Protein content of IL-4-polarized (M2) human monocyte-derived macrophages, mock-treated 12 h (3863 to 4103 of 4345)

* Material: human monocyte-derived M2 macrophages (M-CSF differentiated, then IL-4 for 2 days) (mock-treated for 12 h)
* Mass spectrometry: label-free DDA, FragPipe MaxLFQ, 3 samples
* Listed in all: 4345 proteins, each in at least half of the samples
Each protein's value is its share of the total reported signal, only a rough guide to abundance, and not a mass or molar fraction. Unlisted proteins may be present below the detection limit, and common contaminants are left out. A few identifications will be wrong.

| gene name | accession | protein | share (ppm) |
| --- | --- | --- | --- |
| CNOT7 | Q9UIV1 | CCR4-NOT transcription complex subunit 7 | 10 |
| STBD1 | O95210 | Starch-binding domain-containing protein 1 | 10 |
| ACSS2 | Q9NR19 | Acetyl-coenzyme A synthetase, cytoplasmic | 10 |
| TRIM56 | Q9BRZ2 | E3 ubiquitin-protein ligase TRIM56 | 10 |
| DIAPH2 | O60879 | Protein diaphanous homolog 2 | 10 |
| ZEB2 | O60315 | Zinc finger E-box-binding homeobox 2 | 10 |
| PPM1L | Q5SGD2 | Protein phosphatase 1L | 10 |
| TPCN2 | Q8NHX9 | Two pore channel protein 2 | 10 |
| DHX29 | Q7Z478 | ATP-dependent RNA helicase DHX29 | 10 |
| PCYOX1L | Q8NBM8 | Prenylcysteine oxidase 1-like | 10 |
| SP1 | P08047 | Transcription factor Sp1 | 10 |
| PUM3 | Q15397 | Pumilio homolog 3 | 10 |
| LRSAM1 | Q6UWE0 | E3 ubiquitin-protein ligase LRSAM1 | 10 |
| NUP37 | Q8NFH4 | Nucleoporin Nup37 | 10 |
| PSPH | P78330 | Phosphoserine phosphatase | 10 |
| PTPMT1 | Q8WUK0 | Phosphatidylglycerophosphatase and protein-tyrosine phosphatase 1 | 10 |
| COPS8 | Q99627 | COP9 signalosome complex subunit 8 | 10 |
| TMEM259 | Q4ZIN3 | Membralin | 10 |
| DDX19A | Q9NUU7 | ATP-dependent RNA helicase DDX19A | 10 |
| IKZF1 | Q13422 | DNA-binding protein Ikaros | 10 |
| TMEM87A | Q8NBN3 | Transmembrane protein 87A | 10 |
| TMEM41A | Q96HV5 | Transmembrane protein 41A | 10 |
| EML3 | Q32P44 | Echinoderm microtubule-associated protein-like 3 | 10 |
| SIN3A | Q96ST3 | Paired amphipathic helix protein Sin3a | 10 |
| GRWD1 | Q9BQ67 | Glutamate-rich WD repeat-containing protein 1 | 10 |
| SUN1 | O94901 | SUN domain-containing protein 1 | 10 |
| RNF40 | O75150 | E3 ubiquitin-protein ligase BRE1B | 10 |
| MAX | P61244 | Protein max | 10 |
| SF3B6 | Q9Y3B4 | Splicing factor 3B subunit 6 | 10 |
| CYB5R4 | Q7L1T6 | Cytochrome b5 reductase 4 | 9.9 |
| MTMR6 | Q9Y217 | Phosphatidylinositol-3,5-bisphosphate 3-phosphatase MTMR6 | 9.9 |
| MRPS7 | Q9Y2R9 | Small ribosomal subunit protein uS7m | 9.9 |
| ADCY3 | O60266 | Adenylate cyclase type 3 | 9.9 |
| RIC8A | Q9NPQ8 | Chaperone Ric-8A | 9.9 |
| LANCL2 | Q9NS86 | LanC-like protein 2 | 9.9 |
| TFEB | P19484 | Transcription factor EB | 9.9 |
| SMARCA2 | P51531 | SWI/SNF-related matrix-associated actin-dependent regulator of chromatin subfamily A member 2 | 9.9 |
| SUGP2 | Q8IX01 | SURP and G-patch domain-containing protein 2 | 9.8 |
| BIRC6 | Q9NR09 | Dual E2 ubiquitin-conjugating enzyme/E3 ubiquitin-protein ligase BIRC6 | 9.8 |
| NLRX1 | Q86UT6 | NLR family member X1 | 9.8 |
| SMARCB1 | Q12824 | SWI/SNF-related matrix-associated actin-dependent regulator of chromatin subfamily B member 1 | 9.8 |
| VSIR | Q9H7M9 | V-type immunoglobulin domain-containing suppressor of T-cell activation | 9.8 |
| TMEM68 | Q96MH6 | DGAT1/2-independent enzyme synthesizing storage lipids | 9.8 |
| DTNB | O60941 | Dystrobrevin beta | 9.7 |
| WASHC2C | Q9Y4E1 | WASH complex subunit 2C | 9.7 |
| LYAR | Q9NX58 | Cell growth-regulating nucleolar protein | 9.7 |
| PSMG2 | Q969U7 | Proteasome assembly chaperone 2 | 9.7 |
| GPC4 | O75487 | Glypican-4 | 9.7 |
| FOXK1 | P85037 | Forkhead box protein K1 | 9.7 |
| RUFY2 | Q8WXA3 | RUN and FYVE domain-containing protein 2 | 9.7 |
| CTBP2 | P56545 | C-terminal-binding protein 2 | 9.7 |
| PANK4 | Q9NVE7 | 4'-phosphopantetheine phosphatase | 9.7 |
| PFDN6 | O15212 | Prefoldin subunit 6 | 9.7 |
| NUP88 | Q99567 | Nuclear pore complex protein Nup88 | 9.6 |
| FEN1 | P39748 | Flap endonuclease 1 | 9.6 |
| ZMIZ1 | Q9ULJ6 | Zinc finger MIZ domain-containing protein 1 | 9.6 |
| SREK1 | Q8WXA9 | Splicing regulatory glutamine/lysine-rich protein 1 | 9.6 |
| CHDH | Q8NE62 | Choline dehydrogenase, mitochondrial | 9.6 |
| TIMM9 | Q9Y5J7 | Mitochondrial import inner membrane translocase subunit Tim9 | 9.6 |
| POLR2I | P36954 | DNA-directed RNA polymerase II subunit RPB9 | 9.6 |
| SLC25A16 | P16260 | Solute carrier family 25 member 16 | 9.6 |
| AP1S1 | P61966 | AP-1 complex subunit sigma-1A | 9.6 |
| SMARCC1 | Q92922 | SWI/SNF complex subunit SMARCC1 | 9.6 |
| REL | Q04864 | Proto-oncogene c-Rel | 9.6 |
| WDR48 | Q8TAF3 | WD repeat-containing protein 48 | 9.5 |
| SPG7 | Q9UQ90 | Mitochondrial inner membrane m-AAA protease component paraplegin | 9.5 |
| DDX52 | Q9Y2R4 | Probable ATP-dependent RNA helicase DDX52 | 9.5 |
| DLG1 | Q12959 | Disks large homolog 1 | 9.5 |
| PPP4R3A | Q6IN85 | Serine/threonine-protein phosphatase 4 regulatory subunit 3A | 9.5 |
| POLR2H | P52434 | DNA-directed RNA polymerases I, II, and III subunit RPABC3 | 9.4 |
| FAM136A | Q96C01 | Protein FAM136A | 9.4 |
| MRPL58 | Q14197 | Large ribosomal subunit protein mL62 | 9.4 |
| PLCD1 | P51178 | 1-phosphatidylinositol 4,5-bisphosphate phosphodiesterase delta-1 | 9.4 |
| PIK3C3 | Q8NEB9 | Phosphatidylinositol 3-kinase catalytic subunit type 3 | 9.4 |
| HTRA1 | Q92743 | Serine protease HTRA1 | 9.3 |
| PDLIM4 | P50479 | PDZ and LIM domain protein 4 | 9.3 |
| BICD2 | Q8TD16 | Protein bicaudal D homolog 2 | 9.3 |
| FHIP2A | Q5W0V3 | FHF complex subunit HOOK interacting protein 2A | 9.3 |
| UQCC2 | Q9BRT2 | Ubiquinol-cytochrome c reductase complex assembly factor 2 | 9.3 |
| BAG3 | O95817 | BAG family molecular chaperone regulator 3 | 9.3 |
| PPP1R10 | Q96QC0 | Serine/threonine-protein phosphatase 1 regulatory subunit 10 | 9.3 |
| PPWD1 | Q96BP3 | Peptidylprolyl isomerase domain and WD repeat-containing protein 1 | 9.3 |
| MICU2 | Q8IYU8 | Calcium uptake protein 2, mitochondrial | 9.3 |
| AP5M1 | Q9H0R1 | AP-5 complex subunit mu-1 | 9.3 |
| C3orf38 | Q5JPI3 | Uncharacterized protein C3orf38 | 9.3 |
| OTUD6B | Q8N6M0 | Deubiquitinase OTUD6B | 9.2 |
| PFKFB2 | O60825 | 6-phosphofructo-2-kinase/fructose-2,6-bisphosphatase 2 | 9.2 |
| PPHLN1 | Q8NEY8 | Periphilin-1 | 9.2 |
| POLR1C | O15160 | DNA-directed RNA polymerases I and III subunit RPAC1 | 9.2 |
| UTP14A | Q9BVJ6 | U3 small nucleolar RNA-associated protein 14 homolog A | 9.2 |
| PIK3CD | O00329 | Phosphatidylinositol 4,5-bisphosphate 3-kinase catalytic subunit delta isoform | 9.2 |
| SFT2D3 | Q587I9 | Vesicle transport protein SFT2C | 9.2 |
| GNA12 | Q03113 | Guanine nucleotide-binding protein subunit alpha-12 | 9.2 |
| DCTPP1 | Q9H773 | dCTP pyrophosphatase 1 | 9.2 |
| GGA3 | Q9NZ52 | ADP-ribosylation factor-binding protein GGA3 | 9.2 |
| GIMAP5 | Q96F15 | GTPase IMAP family member 5 | 9.2 |
| IFIT5 | Q13325 | Interferon-induced protein with tetratricopeptide repeats 5 | 9.2 |
| STX17 | P56962 | Syntaxin-17 | 9.1 |
| STARD7 | Q9NQZ5 | StAR-related lipid transfer protein 7, mitochondrial | 9.1 |
| THOC6 | Q86W42 | THO complex subunit 6 | 9.1 |
| FAF1 | Q9UNN5 | FAS-associated factor 1 | 9.1 |
| CTTNBP2NL | Q9P2B4 | CTTNBP2 N-terminal-like protein | 9.1 |
| TAF5 | Q15542 | Transcription initiation factor TFIID subunit 5 | 9.1 |
| BACC1 | Q8IXM2 | BPTF-associated chromatin complex component 1 | 9.1 |
| WDR33 | Q9C0J8 | pre-mRNA 3' end processing protein WDR33 | 9.1 |
| UBAC1 | Q9BSL1 | Ubiquitin-associated domain-containing protein 1 | 9.1 |
| AMD1 | P17707 | S-adenosylmethionine decarboxylase proenzyme | 9.1 |
| LCLAT1 | Q6UWP7 | Lysocardiolipin acyltransferase 1 | 9.1 |
| MMAA | Q8IVH4 | Methylmalonic aciduria type A protein, mitochondrial | 9.1 |
| RBM5 | P52756 | RNA-binding protein 5 | 9.1 |
| CAMK2G | Q13555 | Calcium/calmodulin-dependent protein kinase type II subunit gamma | 9.1 |
| HSPBP1 | Q9NZL4 | Hsp70-binding protein 1 | 9.1 |
| TUBGCP3 | Q96CW5 | Gamma-tubulin complex component 3 | 9 |
| IL17RA | Q96F46 | Interleukin-17 receptor A | 9 |
| GTF2E1 | P29083 | General transcription factor IIE subunit 1 | 9 |
| COG3 | Q96JB2 | Conserved oligomeric Golgi complex subunit 3 | 9 |
| SLC18B1 | Q6NT16 | MFS-type transporter SLC18B1 | 9 |
| BCL10 | O95999 | B-cell lymphoma/leukemia 10 | 9 |
| RNF121 | Q9H920 | E3 ubiquitin ligase RNF121 | 9 |
| ARFRP1 | Q13795 | ADP-ribosylation factor-related protein 1 | 9 |
| TARBP2 | Q15633 | RISC-loading complex subunit TARBP2 | 9 |
| ATL1 | Q8WXF7 | Atlastin-1 | 8.9 |
| THOC7 | Q6I9Y2 | THO complex subunit 7 | 8.9 |
| SMIM12 | Q96EX1 | Small integral membrane protein 12 | 8.9 |
| LEO1 | Q8WVC0 | RNA polymerase-associated protein LEO1 | 8.9 |
| PGAP6 | Q9HCN3 | Post-GPI attachment to proteins factor 6 | 8.9 |
| LIN7C | Q9NUP9 | Protein lin-7 homolog C | 8.9 |
| ECSIT | Q9BQ95 | Evolutionarily conserved signaling intermediate in Toll pathway, mitochondrial | 8.9 |
| TSSC4 | Q9Y5U2 | U5 small nuclear ribonucleoprotein TSSC4 | 8.9 |
| NEU3 | Q9UQ49 | Sialidase-3 | 8.9 |
| DDTL | A6NHG4 | D-dopachrome decarboxylase-like protein | 8.8 |
| DGUOK | Q16854 | Deoxyguanosine kinase, mitochondrial | 8.8 |
| BYSL | Q13895 | Bystin | 8.8 |
| PSMG1 | O95456 | Proteasome assembly chaperone 1 | 8.8 |
| YPEL5 | P62699 | Protein yippee-like 5 | 8.8 |
| PAFAH1B3 | Q15102 | Platelet-activating factor acetylhydrolase IB subunit alpha1 | 8.7 |
| MORF4L1 | Q9UBU8 | Mortality factor 4-like protein 1 | 8.7 |
| DCAF13 | Q9NV06 | DDB1- and CUL4-associated factor 13 | 8.7 |
| C8orf82 | Q6P1X6 | UPF0598 protein C8orf82 | 8.7 |
| MT-ND1 | P03886 | NADH-ubiquinone oxidoreductase chain 1 | 8.7 |
| OXCT1 | P55809 | Succinyl-CoA:3-ketoacid coenzyme A transferase 1, mitochondrial | 8.7 |
| EMB | Q6PCB8 | Embigin | 8.7 |
| GCLM | P48507 | Glutamate--cysteine ligase regulatory subunit | 8.7 |
| AASDHPPT | Q9NRN7 | L-aminoadipate-semialdehyde dehydrogenase-phosphopantetheinyl transferase | 8.7 |
| AP5S1 | Q9NUS5 | AP-5 complex subunit sigma-1 | 8.7 |
| PHKG2 | P15735 | Phosphorylase b kinase gamma catalytic chain, liver/testis isoform | 8.6 |
| CBFB | Q13951 | Core-binding factor subunit beta | 8.6 |
| FRG1 | Q14331 | Protein FRG1 | 8.6 |
| PKD2 | Q13563 | Polycystin-2 | 8.6 |
| TEX10 | Q9NXF1 | Testis-expressed protein 10 | 8.6 |
| UBE4B | O95155 | Ubiquitin conjugation factor E4 B | 8.6 |
| CAPN7 | Q9Y6W3 | Calpain-7 | 8.6 |
| HEATR1 | Q9H583 | HEAT repeat-containing protein 1 | 8.6 |
| LRRC57 | Q8N9N7 | Leucine-rich repeat-containing protein 57 | 8.6 |
| CD55 | P08174 | Complement decay-accelerating factor | 8.6 |
| SRFBP1 | Q8NEF9 | Serum response factor-binding protein 1 | 8.6 |
| CMPK2 | Q5EBM0 | UMP-CMP kinase 2, mitochondrial | 8.6 |
| AAAS | Q9NRG9 | Aladin | 8.5 |
| JMJD8 | Q96S16 | JmjC domain-containing protein 8 | 8.5 |
| TPK1 | Q9H3S4 | Thiamine pyrophosphokinase 1 | 8.5 |
| ARL11 | Q969Q4 | ADP-ribosylation factor-like protein 11 | 8.5 |
| CLUH | O75153 | Clustered mitochondria protein homolog | 8.4 |
| RARRES1 | P49788 | Retinoic acid receptor responder protein 1 | 8.4 |
| COX17 | Q14061 | Cytochrome c oxidase copper chaperone | 8.4 |
| WTAP | Q15007 | Pre-mRNA-splicing regulator WTAP | 8.4 |
| FARS2 | O95363 | Phenylalanine--tRNA ligase, mitochondrial | 8.4 |
| SH3GLB2 | Q9NR46 | Endophilin-B2 | 8.4 |
| RMND1 | Q9NWS8 | Required for meiotic nuclear division protein 1 homolog | 8.4 |
| GXYLT1 | Q4G148 | Glucoside xylosyltransferase 1 | 8.3 |
| LTB4R | Q15722 | Leukotriene B4 receptor 1 | 8.3 |
| TRIM33 | Q9UPN9 | E3 ubiquitin-protein ligase TRIM33 | 8.3 |
| MEPCE | Q7L2J0 | 7SK snRNA methylphosphate capping enzyme | 8.3 |
| NFKBIE | O00221 | NF-kappa-B inhibitor epsilon | 8.3 |
| RAI14 | Q9P0K7 | Ankycorbin | 8.3 |
| NUDCD3 | Q8IVD9 | NudC domain-containing protein 3 | 8.3 |
| APAF1 | O14727 | Apoptotic protease-activating factor 1 | 8.3 |
| ZC2HC1A | Q96GY0 | Zinc finger C2HC domain-containing protein 1A | 8.3 |
| ATP8A1 | Q9Y2Q0 | Phospholipid-transporting ATPase IA | 8.3 |
| TRPV4 | Q9HBA0 | Transient receptor potential cation channel subfamily V member 4 | 8.3 |
| TRIP4 | Q15650 | Activating signal cointegrator 1 | 8.2 |
| VNN2 | O95498 | Pantetheine hydrolase VNN2 | 8.2 |
| GPKOW | Q92917 | G-patch domain and KOW motifs-containing protein | 8.2 |
| NIPBL | Q6KC79 | Nipped-B-like protein | 8.2 |
| THBS3 | P49746 | Thrombospondin-3 | 8.2 |
| USE1 | Q9NZ43 | Vesicle transport protein USE1 | 8.2 |
| CNOT10 | Q9H9A5 | CCR4-NOT transcription complex subunit 10 | 8.2 |
| GPHN | Q9NQX3 | Gephyrin | 8.2 |
| GET1 | O00258 | Guided entry of tail-anchored proteins factor 1 | 8.2 |
| SLC25A32 | Q9H2D1 | Solute carrier family 25 member 32 | 8.2 |
| BAG5 | Q9UL15 | BAG family molecular chaperone regulator 5 | 8.1 |
| ETNK1 | Q9HBU6 | Ethanolamine kinase 1 | 8.1 |
| GOLGA1 | Q92805 | Golgin subfamily A member 1 | 8.1 |
| GTPBP1 | O00178 | GTP-binding protein 1 | 8.1 |
| SLC52A2 | Q9HAB3 | Solute carrier family 52, riboflavin transporter, member 2 | 8.1 |
| QSOX1 | O00391 | Sulfhydryl oxidase 1 | 8.1 |
| HPS3 | Q969F9 | BLOC-2 complex member HPS3 | 8.1 |
| SCLY | Q96I15 | Selenocysteine lyase | 8.1 |
| SLA | Q13239 | Src-like-adapter | 8 |
| COG8 | Q96MW5 | Conserved oligomeric Golgi complex subunit 8 | 8 |
| SEMA3C | Q99985 | Semaphorin-3C | 8 |
| NFKB2 | Q00653 | Nuclear factor NF-kappa-B p100 subunit | 8 |
| ELOVL1 | Q9BW60 | Very long chain fatty acid elongase 1 | 8 |
| IMP3 | Q9NV31 | U3 small nucleolar ribonucleoprotein protein IMP3 | 8 |
| NCKAP5L | Q9HCH0 | Nck-associated protein 5-like | 8 |
| TRMT5 | Q32P41 | tRNA (guanine(37)-N(1))-methyltransferase | 8 |
| PTPRA | P18433 | Receptor-type tyrosine-protein phosphatase alpha | 7.9 |
| CD1B | P29016 | T-cell surface glycoprotein CD1b | 7.9 |
| BORCS5 | Q969J3 | BLOC-1-related complex subunit 5 | 7.9 |
| BAIAP2 | Q9UQB8 | BAR/IMD domain-containing adapter protein 2 | 7.8 |
| BLOC1S5 | Q8TDH9 | Biogenesis of lysosome-related organelles complex 1 subunit 5 | 7.8 |
| ZBTB7A | O95365 | Zinc finger and BTB domain-containing protein 7A | 7.8 |
| SLC16A1 | P53985 | Monocarboxylate transporter 1 | 7.8 |
| TGFBRAP1 | Q8WUH2 | Transforming growth factor-beta receptor-associated protein 1 | 7.8 |
| BAZ1A | Q9NRL2 | Bromodomain adjacent to zinc finger domain protein 1A | 7.8 |
| MRPL2 | Q5T653 | Large ribosomal subunit protein uL2m | 7.8 |
| TSPAN31 | Q12999 | Tetraspanin-31 | 7.8 |
| CSNK1G2 | P78368 | Casein kinase I isoform gamma-2 | 7.8 |
| IDS | P22304 | Iduronate 2-sulfatase | 7.8 |
| TBC1D20 | Q96BZ9 | TBC1 domain family member 20 | 7.7 |
| XPNPEP3 | Q9NQH7 | Xaa-Pro aminopeptidase 3 | 7.7 |
| CWF19L1 | Q69YN2 | CWF19-like protein 1 | 7.7 |
| GBP2 | P32456 | Guanylate-binding protein 2 | 7.7 |
| COLEC12 | Q5KU26 | Collectin-12 | 7.7 |
| SNX15 | Q9NRS6 | Sorting nexin-15 | 7.7 |
| SDC4 | P31431 | Syndecan-4 | 7.7 |
| NT5C3A | Q9H0P0 | Cytosolic 5'-nucleotidase 3A | 7.7 |
| NBN | O60934 | Nibrin | 7.7 |
| NXF1 | Q9UBU9 | Nuclear RNA export factor 1 | 7.7 |
| NUBP2 | Q9Y5Y2 | Cytosolic Fe-S cluster assembly factor NUBP2 | 7.6 |
| ALG9 | Q9H6U8 | Alpha-1,2-mannosyltransferase ALG9 | 7.6 |
| SLC39A6 | Q13433 | Zinc transporter ZIP6 | 7.6 |
| PLA2G4C | Q9UP65 | Cytosolic phospholipase A2 gamma | 7.6 |
| BCAR1 | P56945 | Breast cancer anti-estrogen resistance protein 1 | 7.6 |
| STAMBP | O95630 | STAM-binding protein | 7.6 |
| CLASP1 | Q7Z460 | CLIP-associating protein 1 | 7.5 |
| SMPD4 | Q9NXE4 | Sphingomyelin phosphodiesterase 4 | 7.5 |
| ST7 | Q9NRC1 | Suppressor of tumorigenicity 7 protein | 7.5 |
| ZNF787 | Q6DD87 | Zinc finger protein 787 | 7.5 |
| DDX20 | Q9UHI6 | Probable ATP-dependent RNA helicase DDX20 | 7.5 |
| CDC73 | Q6P1J9 | Parafibromin | 7.5 |
| WAPL | Q7Z5K2 | Wings apart-like protein homolog | 7.5 |